ZMO1056 Polynucleotide adenylyltransferase region, Zymomonas mobilis

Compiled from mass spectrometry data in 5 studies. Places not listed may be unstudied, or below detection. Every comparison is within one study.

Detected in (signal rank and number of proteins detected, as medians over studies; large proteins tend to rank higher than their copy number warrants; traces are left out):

- cultured cells; #870 of 1500 (5 studies, 600 to 1000)

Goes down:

- cellobiose-adapted growth vs glucose growth [extracellular fraction (culture supernatant) of Zymomonas mobilis ZM4 expressing Caulobacter crescentus glycosyl hydrolase GH3]: 1.9× (n=3)
- sucrose-adapted growth vs glucose growth [extracellular fraction (culture supernatant) of Zymomonas mobilis ZM4 expressing Caulobacter crescentus glycosyl hydrolase GH3]: 2.6× (n=3)